Tmed8 Transmembrane p24 trafficking protein family member 8 in Rattus norvegicus

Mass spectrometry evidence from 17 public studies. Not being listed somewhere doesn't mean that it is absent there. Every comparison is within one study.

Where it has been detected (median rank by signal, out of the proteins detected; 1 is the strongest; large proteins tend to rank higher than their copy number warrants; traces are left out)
  neurointermediate lobe of pituitary [#2800 of 7400 (2 studies, 2700 to 2900)]
  medial prefrontal cortex [#2200 of 4500 (1 study)]
  PC12 cells [#2100 of 3600 (1 study)]
  nucleus accumbens [#2900 of 5900 (2 studies, 2900 to 3000)]
  INS-1E cells [#4300 of 10000 (1 study)]
  frontal cortex [#3200 of 5800 (2 studies, 3200 to 3300)]
  spinal cord [#3500 of 6700 (2 studies, 2700 to 4300)]
  hippocampus [#3800 of 6800 (4 studies, 3200 to 4400)]
  heart [#3900 of 6700 (1 study)]
  cerebellum molecular layer [#3500 of 5100 (1 study)]
  cerebellar white matter [#3400 of 4900 (1 study)]

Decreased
  iE-DAP (24 h) vs untreated, in rat alveolar macrophage NR8383 cells: 1.5× (n=4)

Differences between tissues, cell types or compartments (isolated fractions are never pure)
  nucleus vs total lysate, in Rattus norvegicus INS-1E cells: 4.2× lower (n=3)